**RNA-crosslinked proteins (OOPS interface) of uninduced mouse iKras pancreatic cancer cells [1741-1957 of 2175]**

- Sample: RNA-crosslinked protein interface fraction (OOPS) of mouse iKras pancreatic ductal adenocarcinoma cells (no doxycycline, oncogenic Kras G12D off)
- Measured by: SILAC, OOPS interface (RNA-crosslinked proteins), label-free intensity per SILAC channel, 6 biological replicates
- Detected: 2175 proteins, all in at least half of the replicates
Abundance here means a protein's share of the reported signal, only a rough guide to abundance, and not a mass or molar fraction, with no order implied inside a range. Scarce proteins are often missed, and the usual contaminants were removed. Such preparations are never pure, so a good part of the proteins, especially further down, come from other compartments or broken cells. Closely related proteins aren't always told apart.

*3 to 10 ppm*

| gene | accession | protein | known location |
| --- | --- | --- | --- |
| 1810030O07Rik | Q8C5K5 | Uncharacterized protein CXorf38 homolog |  |
| Abcc1 | O35379 | Multidrug resistance-associated protein 1 | cell membrane and basolateral cell membrane |
| Abce1 | P61222 | ATP-binding cassette sub-family E member 1 | cytoplasm and mitochondrion |
| Abhd12 | Q99LR1 | Lysophosphatidylserine lipase ABHD12 | endoplasmic reticulum and mitochondrion |
| Abracl | Q4KML4 | Costars family protein ABRACL |  |
| Acadm | P45952 | Medium-chain specific acyl-CoA dehydrogenase, mitochondrial | mitochondrion |
| Actl6a | Q9Z2N8 | Actin-like protein 6A | nucleus |
| Adam10 | O35598 | Disintegrin and metalloproteinase domain-containing protein 10 | cell membrane and Golgi |
| Adk | P55264 | Adenosine kinase | nucleus and cytoplasm |
| Adnp | Q9Z103 | Activity-dependent neuroprotector homeobox protein | nucleus and chromosome |
| Ankfy1 | Q810B6 | Rabankyrin-5 | cytoplasm and endosome membrane |
| Anks1a | P59672 | Ankyrin repeat and SAM domain-containing protein 1A | cytoplasm and cell projection |
| Anxa7 | Q07076 | Annexin A7 |  |
| Apbb2 | Q9DBR4 | Amyloid beta precursor protein binding family B member 2 | endoplasmic reticulum and Golgi |
| Arf1 | P84078 | ADP-ribosylation factor 1 | Golgi and synapse |
| Arhgef17 | Q80U35 | Rho guanine nucleotide exchange factor 17 |  |
| Arid5b | Q8BM75 | AT-rich interactive domain-containing protein 5B | nucleus |
| Arl3 | Q9WUL7 | ADP-ribosylation factor-like protein 3 | Golgi and cytoplasm |
| Arpc2 | Q9CVB6 | Actin-related protein 2/3 complex subunit 2 | cytoplasm and cytoskeleton |
| Arpc4 | P59999 | Actin-related protein 2/3 complex subunit 4 | cytoplasm and cytoskeleton |
| Asns | Q61024 | Asparagine synthetase [glutamine-hydrolyzing] |  |
| Atf7ip | Q7TT18 | Activating transcription factor 7-interacting protein 1 | nucleus |
| Atp2a2 | O55143 | Sarcoplasmic/endoplasmic reticulum calcium ATPase 2 | endoplasmic reticulum and sarcoplasmic reticulum membrane |
| Atp2b1 | G5E829 | Plasma membrane calcium-transporting ATPase 1 | cell membrane and basolateral cell membrane |
| Atp6v1b2 | P62814 | V-type proton ATPase subunit B, brain isoform | apical cell membrane and melanosome |
| Atrn | Q9WU60 | Attractin | cell membrane |
| Bcl10 | Q9Z0H7 | B-cell lymphoma/leukemia 10 | cytoplasm and membrane raft |
| Bicc1 | Q99MQ1 | Protein bicaudal C homolog 1 | cytoplasm |
| Cacnb3 | P54285 | Voltage-dependent L-type calcium channel subunit beta-3 | cytoplasm |
| Calcoco1 | Q8CGU1 | Calcium-binding and coiled-coil domain-containing protein 1 | cytoplasm and nucleus |
| Card10 | P58660 | Caspase recruitment domain-containing protein 10 |  |
| Cask | O70589 | Peripheral plasma membrane protein CASK | nucleus and cytoplasm |
| Casp6 | O08738 | Caspase-6 | cytoplasm and nucleus |
| Ccdc9 | Q8VC31 | Coiled-coil domain-containing protein 9 |  |
| Ccnd1 | P25322 | G1/S-specific cyclin-D1 | nucleus and cytoplasm |
| Cd14 | P10810 | Monocyte differentiation antigen CD14 | cell membrane and secreted |
| Cd276 | Q8VE98 | CD276 antigen | membrane |
| Cdk12 | Q14AX6 | Cyclin-dependent kinase 12 | nucleus |
| Cemip2 | Q5FWI3 | Cell surface hyaluronidase | cell membrane |
| Cep43 | Q66JX5 | Centrosomal protein 43 | cytoplasm and cytoskeleton |
| Clasp1 | Q80TV8 | CLIP-associating protein 1 | cytoplasm and cytoskeleton |
| Clic4 | Q9QYB1 | Chloride intracellular channel protein 4 | cytoplasm and cytoskeleton |
| Clk3 | O35492 | Dual specificity protein kinase CLK3 | nucleus and cytoplasm |
| Cops2 | P61202 | COP9 signalosome complex subunit 2 | cytoplasm and nucleus |
| Cops5 | O35864 | COP9 signalosome complex subunit 5 | cytoplasm and cytosol |
| Coro1c | Q9WUM4 | Coronin-1C | cell membrane and cell projection |
| Cpne1 | Q8C166 | Copine-1 | nucleus and cytoplasm |
| Cpne3 | Q8BT60 | Copine-3 | nucleus and cytoplasm |
| Cpne8 | Q9DC53 | Copine-8 |  |
| Csk | P41241 | Tyrosine-protein kinase CSK | cytoplasm and cell membrane |
| Csnk1e | Q9JMK2 | Casein kinase I isoform epsilon | cytoplasm and nucleus |
| Cstf3 | Q99LI7 | Cleavage stimulation factor subunit 3 | nucleus |
| Cyfip1 | Q7TMB8 | Cytoplasmic FMR1-interacting protein 1 | cytoplasm and perinuclear region |
| Dars1 | Q922B2 | Aspartate--tRNA ligase, cytoplasmic | cytoplasm |
| Dcaf7 | P61963 | DDB1- and CUL4-associated factor 7 | cytoplasm and nucleus |
| Dcp1a | Q91YD3 | mRNA-decapping enzyme 1A | cytoplasm and p-body |
| Dctn1 | O08788 | Dynactin subunit 1 | cytoplasm and cytoskeleton |
| Ddx10 | Q80Y44 | Probable ATP-dependent RNA helicase DDX10 | cytoplasm and nucleus |
| Ddx6 | P54823 | Probable ATP-dependent RNA helicase DDX6 | cytoplasm and p-body |
| Dhx38 | Q80X98 | Pre-mRNA-splicing factor ATP-dependent RNA helicase PRP16 |  |
| Dlat | Q8BMF4 | Dihydrolipoyllysine-residue acetyltransferase component of pyruvate dehydrogenase complex, mitochondrial | mitochondrion |
| Dnajc21 | E9Q8D0 | DnaJ homolog subfamily C member 21 | cytoplasm and nucleus |
| Dnmbp | Q6TXD4 | Dynamin-binding protein | cytoplasm and Golgi |
| Dr1 | Q91WV0 | Protein Dr1 | nucleus |
| Drg2 | Q9QXB9 | Developmentally-regulated GTP-binding protein 2 | nucleus and cytoplasm |
| Edc3 | Q8K2D3 | Enhancer of mRNA-decapping protein 3 | cytoplasm and p-body |
| Efl1 | Q8C0D5 | Elongation factor-like GTPase 1 |  |
| Efnb1 | P52795 | Ephrin-B1 | cell membrane and membrane raft |
| Eif1a | Q60872 | Eukaryotic translation initiation factor 1A | cytoplasm |
| Eml4 | Q3UMY5 | Echinoderm microtubule-associated protein-like 4 | cytoplasm and cytoskeleton |
| Eno3 | P21550 | Beta-enolase | cytoplasm |
| Epha4 | Q03137 | Ephrin type-A receptor 4 | cell membrane and cell projection |
| Ephb4 | P54761 | Ephrin type-B receptor 4 | cell membrane |
| Fam136a | Q9CR98 | Protein FAM136A |  |
| Fkbp11 | Q9D1M7 | Peptidyl-prolyl cis-trans isomerase FKBP11 | membrane |
| Fkbp3 | Q62446 | Peptidyl-prolyl cis-trans isomerase FKBP3 | nucleus |
| G6pdx | Q00612 | Glucose-6-phosphate 1-dehydrogenase X | cytoplasm and cytosol |
| Gabpa | Q00422 | GA-binding protein alpha chain | nucleus |
| Galk1 | Q9R0N0 | Galactokinase |  |
| Glb1 | P23780 | Beta-galactosidase | lysosome |
| Glo1 | Q9CPU0 | Lactoylglutathione lyase |  |
| Gnl1 | P36916 | Guanine nucleotide-binding protein-like 1 |  |
| Got1 | P05201 | Aspartate aminotransferase, cytoplasmic | cytoplasm |
| Grb2 | Q60631 | Growth factor receptor-bound protein 2 | nucleus and cytoplasm |
| Gtpbp1 | O08582 | GTP-binding protein 1 | cytoplasm |
| H3c1 | P68433 | Histone H3.1 | nucleus and chromosome |
| Haus8 | Q99L00 | HAUS augmin-like complex subunit 8 | cytoplasm and cytoskeleton |
| Hic2 | Q9JLZ6 | Hypermethylated in cancer 2 protein | nucleus |
| Hmg20a | Q9DC33 | High mobility group protein 20A | nucleus |
| Hsd17b10 | O08756 | 3-hydroxyacyl-CoA dehydrogenase type-2 | mitochondrion |
| Idh3b | Q91VA7 | Isocitrate dehydrogenase |  |
| Igfbp3 | P47878 | Insulin-like growth factor-binding protein 3 | secreted |
| Insr | P15208 | Insulin receptor | cell membrane and recycling endosome membrane |
| Isy1 | Q69ZQ2 | Pre-mRNA-splicing factor ISY1 homolog | nucleus |
| Jag1 | Q9QXX0 | Protein jagged-1 | membrane and cell membrane |
| Jcad | Q5DTX6 | Junctional cadherin 5-associated protein | cell junction and adherens junction |
| Kcmf1 | Q80UY2 | E3 ubiquitin-protein ligase KCMF1 | cytoplasm and late endosome |
| Kdm2a | P59997 | Lysine-specific demethylase 2A | nucleus and nucleoplasm |
| Kiaa1328 | Q6NZK5 | Protein hinderin |  |
| Kifc3 | O35231 | Kinesin-like protein KIFC3 | cytoplasm and cytoskeleton |
| Krt20 | Q9D312 | Keratin, type I cytoskeletal 20 |  |
| Lig1 | Q3U4X8 | DNA ligase |  |
| Ltbp3 | Q61810 | Latent-transforming growth factor beta-binding protein 3 | secreted and extracellular space |
| Maged1 | Q9QYH6 | Melanoma-associated antigen D1 | nucleus and cytoplasm |
| Map3k2 | Q61083 | Mitogen-activated protein kinase kinase kinase 2 | cytoplasm and nucleus |
| Mapk14 | P47811 | Mitogen-activated protein kinase 14 | cytoplasm and nucleus |
| Mars1 | Q68FL6 | Methionine--tRNA ligase, cytoplasmic | cytoplasm and cytosol |
| Me1 | P06801 | NADP-dependent malic enzyme | cytoplasm |
| Med12 | A2AGH6 | Mediator of RNA polymerase II transcription subunit 12 | nucleus |
| Mindy3 | Q9CV28 | Ubiquitin carboxyl-terminal hydrolase MINDY-3 | nucleus |
| Mre11 | Q61216 | Double-strand break repair protein MRE11 | nucleus and chromosome |
| Mrpl22 | Q8BU88 | Large ribosomal subunit protein uL22m | mitochondrion |
| Mrpl24 | Q9CQ06 | Large ribosomal subunit protein uL24m | mitochondrion |
| Mrpl39 | Q9JKF7 | Large ribosomal subunit protein mL39 | mitochondrion |
| Mrpl4 | Q9DCU6 | Large ribosomal subunit protein uL4m | mitochondrion |
| Mrps18b | Q99N84 | Small ribosomal subunit protein mS40 | mitochondrion |
| Mrps26 | Q80ZS3 | Small ribosomal subunit protein mS26 | mitochondrion |
| Mrps28 | Q9CY16 | Small ribosomal subunit protein bS1m | mitochondrion |
| Msh6 | P54276 | DNA mismatch repair protein Msh6 | nucleus and chromosome |
| Mta2 | Q9R190 | Metastasis-associated protein MTA2 | nucleus |
| Mtfr1l | Q9CWE0 | Mitochondrial fission regulator 1-like | mitochondrion |
| Myadm | O35682 | Myeloid-associated differentiation marker | membrane |
| Ncapg | E9PWG6 | Non-SMC condensin I complex, subunit G |  |
| Nck2 | O55033 | Cytoplasmic protein NCK2 | cytoplasm and endoplasmic reticulum |
| Ngdn | Q9DB96 | Neuroguidin | nucleus and nucleolus |
| Nhsl1 | Q8CAF4 | NHS-like protein 1 |  |
| Nkiras2 | Q9CR56 | NF-kappa-B inhibitor-interacting Ras-like protein 2 | cytoplasm |
| Noc3l | Q8VI84 | Nucleolar complex protein 3 homolog | nucleus and nucleolus |
| Nol7 | Q9D7Z3 | U3 small nucleolar RNA-associated protein NOL7 | nucleus and nucleolus |
| Nom1 | Q3UFM5 | Nucleolar MIF4G domain-containing protein 1 | nucleus and nucleolus |
| Nsa2 | Q9CR47 | Ribosome biogenesis protein NSA2 homolog | nucleus and nucleolus |
| Ntmt1 | Q8R2U4 | N-terminal Xaa-Pro-Lys N-methyltransferase 1 | nucleus |
| Nubp2 | Q9R061 | Cytosolic Fe-S cluster assembly factor NUBP2 | nucleus and cytoplasm |
| Nucb2 | P81117 | Nucleobindin-2 | cytoplasm and perikaryon |
| Ostf1 | Q62422 | Osteoclast-stimulating factor 1 | cytoplasm |
| Padi2 | Q08642 | Protein-arginine deiminase type-2 | cytoplasm |
| Paip1 | Q8VE62 | Polyadenylate-binding protein-interacting protein 1 | cytoplasm |
| Pak4 | Q8BTW9 | Serine/threonine-protein kinase PAK 4 | cytoplasm |
| Patj | Q63ZW7 | InaD-like protein | cell junction and tight junction |
| Pcbp3 | P57722 | Poly(rC)-binding protein 3 | cytoplasm |
| Pcdhgc3 | Q91XX1 | Protocadherin gamma-C3 |  |
| Pelp1 | Q9DBD5 | Proline-, glutamic acid- and leucine-rich protein 1 | nucleus and nucleolus |
| Pex5 | O09012 | Peroxisomal targeting signal 1 receptor | cytoplasm and cytosol |
| Pfdn2 | O70591 | Prefoldin subunit 2 | nucleus and cytoplasm |
| Pgd | Q9DCD0 | 6-phosphogluconate dehydrogenase, decarboxylating | cytoplasm |
| Phldb2 | Q8K1N2 | Pleckstrin homology-like domain family B member 2 | cytoplasm and membrane |
| Plscr3 | Q9JIZ9 | Phospholipid scramblase 3 | mitochondrion and nucleus |
| Pnisr | A2AJT4 | Arginine/serine-rich protein PNISR | nucleus |
| Pola1 | P33609 | DNA polymerase alpha catalytic subunit | nucleus and cytoplasm |
| Ppip5k2 | Q6ZQB6 | Inositol hexakisphosphate and diphosphoinositol-pentakisphosphate kinase 2 | cytoplasm and cytosol |
| Ppp2r2a | Q6P1F6 | Serine/threonine-protein phosphatase 2A 55 kDa regulatory subunit B alpha isoform |  |
| Prag1 | Q571I4 | Inactive tyrosine-protein kinase PRAG1 | cytoplasm and nucleus |
| Prkar2a | P12367 | cAMP-dependent protein kinase type II-alpha regulatory subunit | cytoplasm and cell membrane |
| Prkar2b | P31324 | cAMP-dependent protein kinase type II-beta regulatory subunit | cytoplasm and cell membrane |
| Prps1 | Q9D7G0 | Ribose-phosphate pyrophosphokinase 1 |  |
| Psmd12 | Q9D8W5 | 26S proteasome non-ATPase regulatory subunit 12 |  |
| Psmd5 | Q8BJY1 | 26S proteasome non-ATPase regulatory subunit 5 |  |
| Psme3 | P61290 | Proteasome activator complex subunit 3 | nucleus and cytoplasm |
| Ptk2 | P34152 | Focal adhesion kinase 1 | cell junction and focal adhesion |
| Pycr3 | Q9DCC4 | Pyrroline-5-carboxylate reductase 3 | cytoplasm |
| Q3U6N9 | Q3U6N9 | UPF0488 protein C8orf33 homolog |  |
| Rab10 | P61027 | Ras-related protein Rab-10 | cytoplasmic vesicle membrane and Golgi |
| Rab21 | P35282 | Ras-related protein Rab-21 | endoplasmic reticulum and Golgi |
| Rad50 | P70388 | DNA repair protein RAD50 | nucleus and chromosome |
| Ramac | Q9CQY2 | RNA guanine-N7 methyltransferase activating subunit | nucleus |
| Rbm45 | Q8BHN5 | RNA-binding protein 45 | cytoplasm and nucleus |
| Rbp1 | Q00915 | Retinol-binding protein 1 | cytoplasm and lipid droplet |
| Rfc1 | P35601 | Replication factor C subunit 1 | nucleus |
| Rnf214 | Q8BFU3 | RING finger protein 214 |  |
| Rnpc3 | Q3UZ01 | RNA-binding region-containing protein 3 | nucleus |
| Rpl37a | P61514 | Large ribosomal subunit protein eL43 | cytoplasm |
| Rrp36 | Q3UFY0 | Ribosomal RNA processing protein 36 homolog | nucleus and nucleolus |
| Rrp7a | Q9D1C9 | Ribosomal RNA-processing protein 7 homolog A | nucleus and nucleolus |
| Rsu1 | Q01730 | Ras suppressor protein 1 |  |
| Ruvbl2 | Q9WTM5 | RuvB-like 2 | nucleus and nucleoplasm |
| Sec22b | O08547 | Vesicle-trafficking protein SEC22b | endoplasmic reticulum and Golgi |
| Secisbp2l | Q6A098 | Selenocysteine insertion sequence-binding protein 2-like |  |
| Sf3a2 | Q62203 | Splicing factor 3A subunit 2 | nucleus |
| Sigirr | Q9JLZ8 | Single Ig IL-1-related receptor | membrane |
| Skic3 | F8VPK0 | Superkiller complex protein 3 | cytoplasm and nucleus |
| Slc25a24 | Q8BMD8 | Mitochondrial adenyl nucleotide antiporter SLC25A24 | mitochondrion |
| Slc25a3 | Q8VEM8 | Solute carrier family 25 member 3 | mitochondrion |
| Smad2 | Q62432 | Mothers against decapentaplegic homolog 2 | cytoplasm and nucleus |
| Smap | Q9R0P4 | Small acidic protein |  |
| Sorbs1 | Q62417 | Sorbin and SH3 domain-containing protein 1 | cell junction and adherens junction |
| Srpk1 | O70551 | SRSF protein kinase 1 | cytoplasm and nucleus |
| Srpra | Q9DBG7 | Signal recognition particle receptor subunit alpha | endoplasmic reticulum |
| Suclg1 | Q9WUM5 | Succinate--CoA ligase [ADP/GDP-forming] subunit alpha, mitochondrial | mitochondrion |
| Tbl3 | Q8C4J7 | Transducin beta-like protein 3 | nucleus and nucleolus |
| Tdrd3 | Q91W18 | Tudor domain-containing protein 3 | cytoplasm and nucleus |
| Tnpo2 | Q99LG2 | Transportin-2 | cytoplasm and nucleus |
| Tnrc6a | Q3UHK8 | Trinucleotide repeat-containing gene 6A protein | cytoplasm and p-body |
| Tom1l2 | Q5SRX1 | TOM1-like protein 2 |  |
| Trim23 | Q8BGX0 | E3 ubiquitin-protein ligase TRIM23 | cytoplasm and endomembrane system |
| Trim3 | Q9R1R2 | Tripartite motif-containing protein 3 | cytoplasm and early endosome |
| Trio | Q0KL02 | Triple functional domain protein | cytoplasm and cell projection |
| Triobp | Q99KW3 | TRIO and F-actin-binding protein | nucleus and cytoplasm |
| Trmt5 | Q9D0C4 | tRNA (guanine(37)-N(1))-methyltransferase | mitochondrion and nucleus |
| Tsnax | Q9QZE7 | Translin-associated protein X | cytoplasm and perinuclear region |
| Txndc9 | Q9CQ79 | Thioredoxin domain-containing protein 9 | cytoplasm and nucleus |
| Uba52 | P62984 | Ubiquitin-ribosomal protein eL40 fusion protein | cytoplasm and nucleus |
| Ube2m | P61082 | NEDD8-conjugating enzyme Ubc12 |  |
| Ube4b | Q9ES00 | Ubiquitin conjugation factor E4 B | cytoplasm and nucleus |
| Unc45a | Q99KD5 | Protein unc-45 homolog A | cytoplasm and perinuclear region |
| Usp4 | P35123 | Ubiquitin carboxyl-terminal hydrolase 4 | cytoplasm and nucleus |
| Utp11 | Q9CZJ1 | Probable U3 small nucleolar RNA-associated protein 11 | nucleus and nucleolus |
| Utp4 | Q8R2N2 | U3 small nucleolar RNA-associated protein 4 homolog | nucleus and nucleolus |
| Utp6 | Q8VCY6 | U3 small nucleolar RNA-associated protein 6 homolog | nucleus and nucleolus |
| Vcpip1 | Q8CDG3 | Deubiquitinating protein VCPIP1 | nucleus and cytoplasm |
| Vldlr | P98156 | Very low-density lipoprotein receptor | membrane and clathrin-coated pit |
| Vps28 | Q9D1C8 | Vacuolar protein sorting-associated protein 28 homolog | cell membrane and late endosome membrane |
| Wdr26 | Q8C6G8 | WD repeat-containing protein 26 | cytoplasm and nucleus |
| Wdr70 | Q3TWF6 | WD repeat-containing protein 70 |  |
| Wiz | F6ZBR8 | Widely-interspaced zinc finger motifs |  |
| Xpnpep1 | Q6P1B1 | Xaa-Pro aminopeptidase 1 | cytoplasm and cytosol |
| Zmiz1/Zmiz2 | Q6P1E1 | Zinc finger MIZ domain-containing protein 1 | nucleus and nucleoplasm |
| Zrsr2/Zrsr2-ps1 | Q62377 | U2 small nuclear ribonucleoprotein auxiliary factor 35 kDa subunit-related protein 2 | nucleus |